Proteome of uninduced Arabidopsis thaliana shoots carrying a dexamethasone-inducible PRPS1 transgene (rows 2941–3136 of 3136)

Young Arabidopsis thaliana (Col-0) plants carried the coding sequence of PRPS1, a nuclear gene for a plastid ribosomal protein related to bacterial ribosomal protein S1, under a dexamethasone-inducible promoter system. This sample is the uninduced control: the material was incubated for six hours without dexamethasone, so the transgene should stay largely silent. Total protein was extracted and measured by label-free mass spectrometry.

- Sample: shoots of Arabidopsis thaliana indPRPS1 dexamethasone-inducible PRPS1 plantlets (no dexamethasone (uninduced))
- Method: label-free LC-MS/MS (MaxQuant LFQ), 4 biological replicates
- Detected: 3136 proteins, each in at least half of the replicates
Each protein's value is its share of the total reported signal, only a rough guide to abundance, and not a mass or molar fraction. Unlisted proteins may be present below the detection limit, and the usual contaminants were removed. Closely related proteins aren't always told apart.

Rank	Gene or accession	Accession	Name	Amount (ppm)	Seen in
2941	CHY1	Q9LKJ1	3-hydroxyisobutyryl-CoA hydrolase 1	5.8	2/4
2942	At3g13160	Q9LK57	Small ribosomal subunit protein mS79 (rPPR3b)	5.8	2/4
2943	At1g65010	F4I8B9	Putative WEB family protein At1g65010, chloroplastic	5.8	3/4
2944	AT3G54200.1	AT3G54200.1	Late embryogenesis abundant (LEA) hydroxyproline-rich glycoprotein family	5.8	2/4
2945	At4g34150	AT4G34150	Calcium-dependent lipid-binding (CaLB domain) family protein	5.8	2/4
2946	PRS5	O64888	Ribose-phosphate pyrophosphokinase 5, chloroplastic	5.8	2/4
2947	SNX1	Q9FG38	Sorting nexin 1	5.8	2/4
2948	BRO1	F4HXZ1	Vacuolar-sorting protein BRO1	5.8	3/4
2949	CPK8/CPK7/CPK10	Q42438	Calcium-dependent protein kinase 8	5.8	2/4
2950	At1g36730	Q9C8F1	Probable eukaryotic translation initiation factor 5-1	5.8	4/4
2951	SRC2	O04023	Protein SRC2 homolog	5.7	2/4
2952	AT2G32090.1	AT2G32090.1	Lactoylglutathione lyase / glyoxalase I family protein	5.7	2/4
2953	CYP71	Q8W4D0	Peptidyl-prolyl cis-trans isomerase CYP71	5.7	4/4
2954	At3g51980	AT3G51980	ARM repeat superfamily protein	5.7	4/4
2955	UBP24	Q9FPS3	Ubiquitin carboxyl-terminal hydrolase 24	5.6	3/4
2956	At4g12770/AUXI1	Q0WQ57	Auxilin-related protein 2	5.6	4/4
2957	ycf2-A	P56786	Protein Ycf2	5.6	4/4
2958	GC6	B0F9L4	Golgin candidate 6	5.6	4/4
2959	At1g07440	P0DKI3	Tropinone reductase homolog At1g07440	5.6	3/4
2960	AT1G75560	AT1G75560	zinc knuckle (CCHC-type) family protein	5.5	3/4
2961	PCR1	Q9LQU2	Protein PLANT CADMIUM RESISTANCE 1	5.4	3/4
2962	DGK5	Q9C5E5	Diacylglycerol kinase 5	5.4	4/4
2963	AT3G15410	AT3G15410	Leucine-rich repeat (LRR) family protein	5.4	4/4
2964	DEGP7	Q8RY22	Protease Do-like 7	5.4	4/4
2965	CYP71B29	Q9SAE4	Cytochrome P450 71B29	5.4	2/4
2966	At4g00585	AT4G00585	unknown protein	5.4	4/4
2967	UGT76C5	Q9FI97	UDP-glycosyltransferase 76C5	5.4	4/4
2968	APUM24	Q9LRZ3	Pumilio homolog 24	5.4	4/4
2969	MOCS2	O22827	Molybdopterin synthase catalytic subunit	5.4	4/4
2970	APR1	P92979	5'-adenylylsulfate reductase 1, chloroplastic	5.3	4/4
2971	AT4G12790	AT4G12790	P-loop containing nucleoside triphosphate hydrolases superfamily protein	5.3	4/4
2972	At5g58090	Q93Z08	Glucan endo-1,3-beta-glucosidase 6	5.3	2/4
2973	BGAL2	Q9LFA6	Beta-galactosidase 2	5.3	3/4
2974	AT1G70570	AT1G70570	anthranilate phosphoribosyltransferase, putative	5.3	3/4
2975	NOA1	Q66GP9	NO-associated protein 1, chloroplastic/mitochondrial	5.3	3/4
2976	At4g12390	AT4G12390	pectin methylesterase inhibitor 1	5.3	3/4
2977	FREE1	Q9ASS2	Protein FREE1	5.3	2/4
2978	SBT1.3	Q9FLI4	Subtilisin-like protease SBT1.3	5.2	4/4
2979	LSF2	Q9SRK5	Phosphoglucan phosphatase LSF2, chloroplastic	5.2	2/4
2980	UGT71C4	Q9LML6	Flavonol 3-O-glucosyltransferase UGT71C4	5.2	3/4
2981	LOX6	Q9CAG3	Lipoxygenase 6, chloroplastic	5.2	4/4
2982	At1g26550	AT1G26550	FKBP-like peptidyl-prolyl cis-trans isomerase family protein	5.2	2/4
2983	G6PD6	Q9FJI5	Glucose-6-phosphate 1-dehydrogenase 6, cytoplasmic	5.1	3/4
2984	SRK2D/SRK2I	Q39192	Serine/threonine-protein kinase SRK2D	5.1	2/4
2985	COG0212	Q9SRE0	5-formyltetrahydrofolate cyclo-ligase-like protein COG0212	5.1	2/4
2986	MTERF8	Q9FK23	Transcription termination factor MTERF8, chloroplastic	5	3/4
2987	VPS11	Q9SJ40	Vacuolar protein-sorting-associated protein 11 homolog	5	3/4
2988	MOCS3	Q9ZNW0	Adenylyltransferase and sulfurtransferase MOCS3	5	3/4
2989	At3g57940/At1g10490	Q9M2Q4	RNA cytidine acetyltransferase 2	5	4/4
2990	At3g51510	AT3G51510	unknown protein	5	2/4
2991	SCYL2B/SCYL2A	Q9C9H8	SCY1-like protein 2 B	5	3/4
2992	CCB4	Q6NQK9	Protein COFACTOR ASSEMBLY OF COMPLEX C SUBUNIT B CCB4, chloroplastic	5	4/4
2993	CSN1	P45432	COP9 signalosome complex subunit 1	5	2/4
2994	IBR3	Q8RWZ3	Probable acyl-CoA dehydrogenase IBR3	4.9	4/4
2995	AT3G07300	AT3G07300	NagB/RpiA/CoA transferase-like superfamily protein	4.9	2/4
2996	XK1	Q8L794	D-ribulose kinase	4.9	4/4
2997	NUDT20	Q8VXZ0	Nudix hydrolase 20, chloroplastic	4.9	3/4
2998	BON2	Q5S1W2	Protein BONZAI 2	4.9	2/4
2999	PPC3-1.2	Q9SIU8	Probable protein phosphatase 2C 20	4.8	4/4
3000	SEC3A/SEC3B	Q9SX85	Exocyst complex component SEC3A	4.8	2/4
3001	UXS5	Q9SN95	UDP-glucuronic acid decarboxylase 5	4.8	3/4
3002	At2g38610	Q9ZVI3	KH domain-containing protein At2g38610	4.8	2/4
3003	NIFU2	Q93W20	NifU-like protein 2, chloroplastic	4.8	3/4
3004	SEC23A	Q84WV4	Protein transport protein SEC23 A	4.7	3/4
3005	At5g48020	AT5G48020	2-oxoglutarate (2OG) and Fe(II)-dependent oxygenase superfamily protein	4.7	4/4
3006	PUX8/PUX13	F4JPR7	Plant UBX domain-containing protein 8	4.7	4/4
3007	At3g44380	AT3G44380	Late embryogenesis abundant (LEA) hydroxyproline-rich glycoprotein family	4.7	2/4
3008	PYD2	Q9FMP3	Dihydropyrimidinase	4.7	3/4
3009	At1g33811	Q8L5Z1	GDSL esterase/lipase At1g33811	4.7	4/4
3010	LACS7	Q8LKS5	Long chain acyl-CoA synthetase 7, peroxisomal	4.7	2/4
3011	FLS1	Q96330	Flavonol synthase/flavanone 3-hydroxylase	4.7	4/4
3012	BAK1/SERK1/SERK5/…	Q94F62	BRASSINOSTEROID INSENSITIVE 1-associated receptor kinase 1	4.7	4/4
3013	ANN3	Q9SE45	Annexin D3	4.7	4/4
3014	PLP2	O48723	Patatin-like protein 2	4.6	4/4
3015	FPGS2	F4J2K2	Folylpolyglutamate synthase	4.6	4/4
3016	SUC2	Q39231	Sucrose transport protein SUC2	4.6	3/4
3017	At1g65020	AT1G65020	FUNCTIONS IN: molecular_function unknown	4.6	2/4
3018	DDB1B	O49552	DNA damage-binding protein 1b	4.6	4/4
3019	APS4	Q9S7D8	ATP sulfurylase 4, chloroplastic	4.6	4/4
3020	QUA2	Q9C9Q8	Probable pectin methyltransferase QUA2	4.6	3/4
3021	MOR1	Q94FN2	Protein MOR1	4.5	3/4
3022	At1g05150	O23052	Uncharacterized TPR repeat-containing protein At1g05150	4.5	3/4
3023	HDA5	Q8RX28	Histone deacetylase 5	4.5	4/4
3024	G6PD2/G6PD3	Q9FY99	Glucose-6-phosphate 1-dehydrogenase 2, chloroplastic	4.5	3/4
3025	PVA41	Q1ECE0	Vesicle-associated protein 4-1	4.5	2/4
3026	PAP10	Q8W4F1	Probable plastid-lipid-associated protein 10, chloroplastic	4.5	4/4
3027	SAC9	Q7XZU0	Probable phosphoinositide phosphatase SAC9	4.5	3/4
3028	TOUSLED	Q39238	Serine/threonine-protein kinase TOUSLED	4.4	4/4
3029	GGP3	Q9M0A5	Gamma-glutamyl peptidase 3	4.4	2/4
3030	ECHIA	Q6NL24	Probable enoyl-CoA hydratase 1, peroxisomal	4.4	2/4
3031	GHR1	C0LGQ9	LRR receptor-like serine/threonine-protein kinase GHR1	4.3	3/4
3032	BOB1	Q9LV09	Protein BOBBER 1	4.3	2/4
3033	HMGB3/HMGB2	P93047	High mobility group B protein 3	4.3	4/4
3034	At5g38840	AT5G38840	SMAD/FHA domain-containing protein	4.3	2/4
3035	CPK9	Q38868	Calcium-dependent protein kinase 9	4.3	2/4
3036	At2g29290/SAG13	Q9ZW13	Tropinone reductase homolog At2g29290	4.3	2/4
3037	PBL27	Q1PDV6	Serine/threonine-protein kinase PBL27	4.2	2/4
3038	CSN6A	Q8W206	COP9 signalosome complex subunit 6a	4.2	2/4
3039	PCMP-H66	Q9ZQE5	Pentatricopeptide repeat-containing protein At2g15690, mitochondrial	4.2	3/4
3040	TRS120	Q9FY61	Trafficking protein particle complex II-specific subunit 120 homolog	4.2	2/4
3041	At3g17900	AT3G17900	unknown protein	4.2	3/4
3042	At5g51830	Q9FLH8	Probable fructokinase-7	4.2	3/4
3043	At1g07080	AT1G07080	Thioredoxin superfamily protein	4.2	2/4
3044	YLS8	Q9FE62	Thioredoxin-like protein YLS8	4.1	4/4
3045	TS2	Q9SSP5	Threonine synthase 2, chloroplastic	4.1	2/4
3046	At4g01037	A0MFS5	Protein WHAT'S THIS FACTOR 1 homolog, chloroplastic	4.1	2/4
3047	TPK1/TPK2	B9DGU7	Thiamine pyrophosphokinase 1	4.1	4/4
3048	GSTU7	Q9ZW24	Glutathione S-transferase U7	4	2/4
3049	YSL6	Q6R3K6	Probable metal-nicotianamine transporter YSL6	4	2/4
3050	QS	Q9FGS4	Quinolinate synthase, chloroplastic	3.9	2/4
3051	UGT75B1	Q9LR44	UDP-glycosyltransferase 75B1	3.9	2/4
3052	At3g20680	AT3G20680	Domain of unknown function (DUF1995)	3.9	2/4
3053	GPAT9	Q8GWG0	Glycerol-3-phosphate acyltransferase 9	3.8	2/4
3054	At2g34300	Q0WT31	Probable methyltransferase PMT25	3.8	2/4
3055	At2g34970	AT2G34970	Trimeric LpxA-like enzyme	3.8	2/4
3056	At5g28740	AT5G28740	Tetratricopeptide repeat (TPR)-like superfamily protein	3.7	2/4
3057	ABCB25	Q9LVM1	ABC transporter B family member 25, mitochondrial	3.7	2/4
3058	CIP7	O80386	COP1-interacting protein 7	3.7	2/4
3059	ISA2	Q8L735	Isoamylase 2, chloroplastic	3.7	4/4
3060	MORF6/MORF5	O82169	Multiple organellar RNA editing factor 6, mitochondrial	3.7	2/4
3061	ARC5	Q84N64	Dynamin-like protein ARC5	3.6	4/4
3062	DABB1	Q9SYD8	Stress-response A/B barrel domain-containing protein DABB1	3.6	2/4
3063	At5g49945	Q94CC0	Uncharacterized protein At5g49945	3.6	3/4
3064	At4g12310	AT4G12310	cytochrome P450, family 706, subfamily A, polypeptide 5	3.6	2/4
3065	At3g09050	AT3G09050	unknown protein	3.5	3/4
3066	At4g30620	Q9M098	Nucleoid-associated protein At4g30620, chloroplastic	3.5	2/4
3067	AT5G05520.1	AT5G05520.1	Outer membrane OMP85 family protein	3.5	2/4
3068	AT5G57170	AT5G57170	Tautomerase/MIF superfamily protein	3.5	2/4
3069	MDC12.19	Q6GKV1	Protein GET4	3.4	4/4
3070	At1g04780	AT1G04780	Ankyrin repeat family protein	3.4	4/4
3071	At4g05090	Q9M0Y6	Putative 3'(2'),5'-bisphosphate nucleotidase, mitochondrial	3.4	2/4
3072	SEC15B	F4JHH5	Exocyst complex component SEC15B	3.4	2/4
3073	At1g04350	P93824	1-aminocyclopropane-1-carboxylate oxidase homolog 6	3.4	2/4
3074	TIM44-2	Q5XF06	Mitochondrial import inner membrane translocase subunit TIM44-2	3.4	3/4
3075	At5g25590	AT5G25590	Protein of unknown function (DUF630 and DUF632)	3.4	2/4
3076	DELTA-OAT	Q9FNK4	Ornithine aminotransferase, mitochondrial	3.3	2/4
3077	AT5G66860.1	AT5G66860.1	Ribosomal protein L25/Gln-tRNA synthetase, anti-codon-binding domain	3.3	2/4
3078	At1g69460	Q8VY92	Transmembrane emp24 domain-containing protein p24delta10	3.2	2/4
3079	NOP2A	Q9FG73	25S rRNA (cytosine-C(5))-methyltransferase NOP2A	3.2	2/4
3080	AT4G22720.2	AT4G22720.2	Actin-like ATPase superfamily protein	3.1	2/4
3081	AT1G54090.1	AT1G54090.1	exocyst subunit exo70 family protein D2	3.1	2/4
3082	RH8	Q8RXK6	DEAD-box ATP-dependent RNA helicase 8	3.1	2/4
3083	PDX2	Q8LAD0	Probable pyridoxal 5'-phosphate synthase subunit PDX2	3	2/4
3084	AT5G55530	AT5G55530	Calcium-dependent lipid-binding (CaLB domain) family protein	3	2/4
3085	At5g42220	AT5G42220	Ubiquitin-like superfamily protein	3	2/4
3086	At5g64030	Q8L7V3	Probable methyltransferase PMT26	3	3/4
3087	TRZ2	Q8L633	tRNase Z TRZ2, chloroplastic	3	2/4
3088	AT5G17910.2	AT5G17910.2	unknown protein	2.9	3/4
3089	D14	Q9SQR3	Strigolactone esterase D14	2.9	2/4
3090	At1g49975	AT1G49975	INVOLVED IN: photosynthesis	2.9	2/4
3091	TNO1	F4I9A2	Trans-Golgi network-localized SYP41-interacting protein 1	2.9	3/4
3092	FKBP53	Q93ZG9	Peptidyl-prolyl cis-trans isomerase FKBP53	2.8	2/4
3093	At2g13440	AT2G13440	glucose-inhibited division family A protein	2.7	3/4
3094	AT1G15200	AT1G15200	protein-protein interaction regulator family protein	2.7	3/4
3095	AT4G19150	AT4G19150	Ankyrin repeat family protein	2.7	3/4
3096	AT1G24300	AT1G24300	GYF domain-containing protein	2.6	2/4
3097	CHI3	Q8VZW3	Probable chalcone--flavanone isomerase 3	2.6	2/4
3098	AT2G47410	AT2G47410	WD40/YVTN repeat-like-containing domain	2.6	2/4
3099	COG7	Q9FGN0	Conserved oligomeric Golgi complex subunit 7	2.6	2/4
3100	At3g28720	AT3G28720	unknown protein	2.5	2/4
3101	At3g21360	Q9LIG0	Clavaminate synthase-like protein At3g21360	2.5	3/4
3102	SPT16	O82491	FACT complex subunit SPT16	2.5	2/4
3103	CYP71B28	Q9SAE3	Cytochrome P450 71B28	2.4	3/4
3104	GRH1	Q9ZR12	GRR1-like protein 1	2.4	2/4
3105	AT1G21630	AT1G21630	Calcium-binding EF hand family protein	2.3	2/4
3106	At3g02420	AT3G02420	unknown protein	2.2	2/4
3107	XI-2	Q9LKB9	Myosin-6	2.2	2/4
3108	CPN60A2	Q56XV8	Chaperonin 60 subunit alpha 2, chloroplastic	2.2	2/4
3109	VAD1	F4HVW5	Protein VASCULAR ASSOCIATED DEATH 1, chloroplastic	2.1	2/4
3110	At3g09860	AT3G09860	unknown protein	2.1	2/4
3111	RBL19	Q8LF05	Rhomboid-like protein 19	2	2/4
3112	UGT80A2	Q9M8Z7	Sterol 3-beta-glucosyltransferase UGT80A2	1.9	2/4
3113	At4g16180	AT4G16180	unknown protein	1.9	2/4
3114	TYRAAT2/TYRAAT1	Q9LMR3	Arogenate dehydrogenase 2, chloroplastic	1.9	2/4
3115	At1g20970	AT1G20970	FUNCTIONS IN: molecular_function unknown	1.8	2/4
3116	AT5G57960.1	AT5G57960.1	GTP-binding protein, HflX	1.8	2/4
3117	At1g53645	AT1G53645	hydroxyproline-rich glycoprotein family protein	1.8	3/4
3118	TFIIS	Q9ZVH8	Transcription elongation factor TFIIS	1.7	2/4
3119	PREP2	Q8VY06	Presequence protease 2, chloroplastic/mitochondrial	1.7	2/4
3120	UPF1	Q9FJR0	Regulator of nonsense transcripts 1 homolog	1.7	2/4
3121	At5g01210	AT5G01210	HXXXD-type acyl-transferase family protein	1.7	2/4
3122	At3g57990	AT3G57990	unknown protein	1.6	2/4
3123	PXG3	O22788	Probable peroxygenase 3	1.6	2/4
3124	AT3G15180	AT3G15180	ARM repeat superfamily protein	1.4	2/4
3125	SYD	F4IHS2	Chromatin structure-remodeling complex protein SYD	1.3	2/4
3126	UBA2A	Q9LES2	UBP1-associated protein 2A	1.3	2/4
3127	PES	Q9LYK7	Pescadillo homolog	1.2	2/4
3128	ICR3	Q9LSS5	Interactor of constitutive active ROPs 3	1.2	2/4
3129	LPEAT1	Q8L7R3	Lysophospholipid acyltransferase LPEAT1	1.1	2/4
3130	CDKC-2/CDKC-1	Q8W4P1	Cyclin-dependent kinase C-2	1.1	2/4
3131	COG2	F4JRR1	Conserved oligomeric Golgi complex subunit 2	0.96	2/4
3132	At3g21540	AT3G21540	transducin family protein / WD-40 repeat family protein	0.93	2/4
3133	At2g46900	AT2G46900	AT2G46900 protein	0.87	2/4
3134	AT4G17720.1	AT4G17720.1	RNA-binding (RRM/RBD/RNP motifs) family protein	0.71	2/4
3135	SH3P1	Q9C865	SH3 domain-containing protein 1	0.59	2/4
3136	RD22	Q08298	BURP domain protein RD22	0.4	4/4